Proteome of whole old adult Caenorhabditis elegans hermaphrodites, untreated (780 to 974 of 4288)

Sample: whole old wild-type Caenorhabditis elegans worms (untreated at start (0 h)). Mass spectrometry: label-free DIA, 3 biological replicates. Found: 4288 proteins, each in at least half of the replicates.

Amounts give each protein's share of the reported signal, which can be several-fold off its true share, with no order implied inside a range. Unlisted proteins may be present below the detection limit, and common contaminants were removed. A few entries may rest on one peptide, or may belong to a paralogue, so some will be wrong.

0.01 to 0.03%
aagr-2 (P-type domain-containing protein); aagr-3 (Glucosidase II subunit alpha); acly-2 (ATP-citrate synthase); acs-11 (Fatty Acid CoA Synthetase family); acs-4 (long-chain-fatty-acid--CoA ligase); alh-4 (Aldehyde dehydrogenase); alh-6 (Multifunctional fusion protein); alx-1 (Apoptosis-linked gene 2-interacting protein X 1); aman-1 (Alpha-mannosidase); aqp-2 (Aquaporin-9); aqp-7 (Aquaporin-9); arp-1 (Actin).
atn-1 (Alpha-actinin, sarcomeric); attf-2 (AT hook Transcription Factor family); B0250.5 (Probable 3-hydroxyisobutyrate dehydrogenase, mitochondrial); C10B5.3 (Uncharacterized protein); C10C5.3 (N-acyl-aliphatic-L-amino acid amidohydrolase); C14B9.10 (Complex III subunit 9); C16A3.5 (NADH dehydrogenase [ubiquinone] 1 beta subcomplex subunit 9); C18B2.5 (G domain-containing protein); C23H3.2 (DUF3810 domain-containing protein); C27B7.9 (INSulin related); C28H8.3 (Uncharacterized helicase C28H8.3); cap-2 (F-actin-capping protein subunit beta).
cas-1 (C-CAP/cofactor C-like domain-containing protein); cav-1 (Caveolin-1); cct-4 (T-complex protein 1 subunit delta); cct-6 (T-complex protein 1 subunit zeta); cct-7 (T-complex protein 1 subunit eta); CELE_D1086.11 (DUF19 domain-containing protein); CELE_D1086.3 (T20D4.11-like domain-containing protein); CELE_F20D1.3 (Protein Skeletor); CELE_F33D11.10 (RNA helicase); CELE_F36A2.7 (Cytochrome c oxidase subunit 4); CELE_F52A8.1 (Uncharacterized protein); CELE_F59E12.9 (TFIIS central domain-containing protein).
CELE_H03A11.2 (NLPC_P60 domain-containing protein); CELE_H34I24.2 (CUB domain-containing protein); CELE_K02F3.9 (DUF148 domain-containing protein); CELE_R102.2 (DUF4440 domain-containing protein); CELE_T04C12.11 (LITAF domain-containing protein); CELE_T13A10.2 (RING-type domain-containing protein); CELE_T24B8.3 (Prothymosin alpha); CELE_W05F2.3 (Transmembrane protein); CELE_Y106G6D.8 (Activin_recp domain-containing protein); CELE_Y37E3.17 (Dimethylglycine dehydrogenase, mitochondrial); CELE_Y55F3AM.13 (FH2 domain-containing protein); CELE_Y55F3BR.6 (SHSP domain-containing protein).
CELE_Y71H2AM.11 (Peptidase M20 dimerisation domain-containing protein); CELE_ZK1320.9 (Acetyl-CoA hydrolase); cest-25 (Carboxylesterase type B domain-containing protein); cey-4 (CSD domain-containing protein); cle-1 (CLE-1C protein); clec-50 (C-type lectin domain-containing protein); clec-65 (C-type lectin domain-containing protein); cnx-1 (Calnexin); cox-5b (COX5B-domain-containing protein); cpr-4 (Cathepsin B-like cysteine proteinase 4); cpz-1 (Cathepsin Z-1); crml-1 (CARMIL pleckstrin homology domain-containing protein).
ctps-1 (CTP synthase); cuc-1 (Copper transport protein ATOX1); daf-22 (Non-specific lipid-transfer protein-like 2); dct-16 (DAF-16/FOXO Controlled, germline Tumor affecting); deb-1 (Vinculin); decr-1.1 (Uncharacterized oxidoreductase F53C11.3); dhs-12 (NAD(P)-binding protein); dhs-28 (SCP2 domain-containing protein); djr-1.1 (Glutathione-independent glyoxalase DJR-1.1); dnj-13 (DnaJ homolog subfamily B member 13); dpf-5 (acylaminoacyl-peptidase); dpt-1 (Dipeptidyl peptidase 3).
ears-1 (glutamate--tRNA ligase); egl-45 (Eukaryotic translation initiation factor 3 subunit A); eif-2gamma (protein-synthesizing GTPase); eif-3.B (Eukaryotic translation initiation factor 3 subunit B); eif-3.C (Eukaryotic translation initiation factor 3 subunit C); eif-3.G (Eukaryotic translation initiation factor 3 subunit G); eif-3.I (Eukaryotic translation initiation factor 3 subunit I); eif-6 (Eukaryotic translation initiation factor 6); elb-1 (RNA polymerase II transcription factor SIII p18 subunit); emb-9 (Collagen alpha-1(IV) chain); eps-8 (Epidermal growth factor receptor pathway substrate 8 splice variant A); erfa-1 (Eukaryotic peptide chain release factor subunit 1).
erfa-3 (Tr-type G domain-containing protein); erm-1 (Moesin/ezrin/radixin homolog 1); F13E6.1 (Uncharacterized protein F13E6.1); F32A5.4 (Uncharacterized protein F32A5.4); F38B2.4 (Adenylate kinase isoenzyme 1); fasn-1 (Fatty acid synthase); fubl-1 (K Homology domain-containing protein); gars-1 (Glycine--tRNA ligase); gcsh-2 (Glycine cleavage system H protein); gcst-1 (Aminomethyltransferase); gst-36 (Probable glutathione S-transferase gst-36); gsy-1 (Glycogen [starch] synthase).
gyf-1 (GYF domain-containing protein gyf-1); gyg-2 (glycogenin glucosyltransferase); hacl-1 (2-hydroxyacyl-CoA lyase); hars-1 (Histidine--tRNA ligase); hpd-1 (4-hydroxyphenylpyruvate dioxygenase); hpo-34 (Protein kinase domain-containing protein); hsp-16.2 (Heat shock protein hsp-16.2); icmt-1 (Protein-S-isoprenylcysteine O-methyltransferase); ifc-2 (Intermediate filament protein ifc-2); ima-2 (Importin subunit alpha-2); irg-8 (CUB_2 domain-containing protein); itsn-1 (Intersectin-1).
kin-19 (Casein kinase I isoform alpha); kynu-1 (Kynureninase); lam-2 (Laminin-like protein lam-2); lap-1 (Leucine aminopeptidase 1); lars-1 (Leucine--tRNA ligase); ldh-1 (L-lactate dehydrogenase); lec-3 (32 kDa beta-galactoside-binding lectin lec-3); lpd-5 (NADH dehydrogenase [ubiquinone] iron-sulfur protein 4, mitochondrial); lsm-7 (U6 snRNA-associated Sm-like protein LSm7); mca-3 (Calcium-transporting ATPase); mccc-1 (Methylcrotonoyl-CoA carboxylase subunit alpha, mitochondrial); mccc-2 (Probable methylcrotonoyl-CoA carboxylase beta chain, mitochondrial).
mcm-5 (DNA replication licensing factor mcm-5); mrps-28 (Mitochondrial Ribosomal Protein, Small); msd-2 (MSP domain-containing protein); mtch-1 (Mitochondrial carrier); mtss-1 (Single-stranded DNA-binding protein, mitochondrial); nas-11 (Zinc metalloproteinase nas-11); ndab-2 (Acyl carrier protein); ndc-80 (Kinetochore protein ndc-80); nep-17 (Peptidase_M13_N domain-containing protein); nkb-3 (Probable sodium/potassium-transporting ATPase subunit beta-3); nmy-2 (Myosin-11); nova-1 (K Homology domain-containing protein).
npp-9 (Nuclear Pore complex Protein); nrfl-1 (Na(+)/H(+) exchange regulatory cofactor-like protein nrfl-1); nspg-10 (Secreted protein); ogdh-1 (2-oxoglutarate dehydrogenase, mitochondrial); oxy-5 (Uncharacterized protein); parp-1 (Poly [ADP-ribose] polymerase 1); pat-4 (Integrin-linked protein kinase homolog pat-4); pbs-3 (Proteasome subunit beta type-3); pbs-6 (Proteasome subunit beta type-1); pfn-2 (Profilin-2); pfn-3 (Profilin-3); pgl-1 (Guanyl-specific ribonuclease pgl-1).
pgm-2 (Phosphoglucomutase-2); pho-11 (Putative acid phosphatase 11); prmt-1 (Protein arginine N-methyltransferase 1); qdpr-1 (Dihydropteridine reductase); rab-1 (RAB family); rab-7 (Ras-related protein Rab-7a); rnr-2 (Ribonucleoside-diphosphate reductase small chain); rpa-1 (Probable replication factor A 73 kDa subunit); rpa-2 (Replication protein A C-terminal domain-containing protein); rpn-2 (26S proteasome non-ATPase regulatory subunit 1); rpn-7 (26S proteasome non-ATPase regulatory subunit 6); rpn-9 (26S proteasome non-ATPase regulatory subunit 13).
rpt-1 (26S proteasome regulatory subunit 7); rpt-4 (Probable 26S proteasome regulatory subunit 10B); rpt-6 (26S proteasome regulatory subunit 8); rsp-4 (Probable splicing factor, arginine/serine-rich 4); sars-1 (Probable serine--tRNA ligase, cytoplasmic); sax-7 (Neuroglian); sec-11 (Signal peptidase complex catalytic subunit SEC11); sec-61; sec-61.G (Protein transport protein Sec61 subunit gamma); snr-2 (Probable small nuclear ribonucleoprotein-associated protein B); snr-3 (Probable small nuclear ribonucleoprotein Sm D1); snr-5 (Probable small nuclear ribonucleoprotein F).
spig-20 (Neuropeptide-Like Protein); srlf-34 (SXP/RAL-2 family protein Ani s 5-like cation-binding domain-containing protein); srp-1 (Serine or cysteine protease inhibitor); ssp-35 (MSP domain-containing protein); sucl-2 (Succinate--CoA ligase [ADP/GDP-forming] subunit alpha, mitochondrial); tag-225 (Putative metalloproteinase inhibitor tag-225); tbb-1 (Tubulin beta chain); tep-1 (TEP1-F); tomm-20 (Mitochondrial import receptor subunit TOM20 homolog); trap-2 (Translocon-associated protein subunit beta); try-10 (Peptidase S1 domain-containing protein); ttr-14 (Transthyretin-like family protein).
ubc-7 (Probable ubiquitin-conjugating enzyme E2 7); ucr-11 (Cytochrome b-c1 complex subunit 10); unc-78 (Actin-interacting protein 1); unc-85 (Probable histone chaperone asf-1); unc-89 (Muscle M-line assembly protein unc-89); usp-5 (Ubiquitin carboxyl-terminal hydrolase); vha-1 (V-type proton ATPase 16 kDa proteolipid subunit c 1); vha-9 (Probable V-type proton ATPase subunit F); wah-1 (Pyr_redox_2 domain-containing protein); wars-1 (Tryptophan--tRNA ligase, cytoplasmic); Y52B11A.8 (Phospholipase A2-like protein Y52B11A.8); Y92H12BR.3 (Uncharacterized protein Y92H12BR.3).
zig-11 (Ig-like domain-containing protein); zig-7 (Zwei Ig domain protein zig-7); zmp-4 (Peptidase metallopeptidase domain-containing protein).